mark2a MAP/microtubule affinity-regulating kinase 2a, Danio rerio [ENSDARP00000040753]

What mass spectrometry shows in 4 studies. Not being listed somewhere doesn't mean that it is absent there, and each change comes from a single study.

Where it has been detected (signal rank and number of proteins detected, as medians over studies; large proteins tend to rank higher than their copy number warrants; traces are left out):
ventricle — rank 1700 of 5000 (1 study)
atrium — rank 1900 of 5300 (1 study)
larval trunk — rank 3500 of 6800 (1 study)
PAC2 cells — rank 4400 of 6400 (1 study)
embryo — rank 5200 of 7700 (1 study)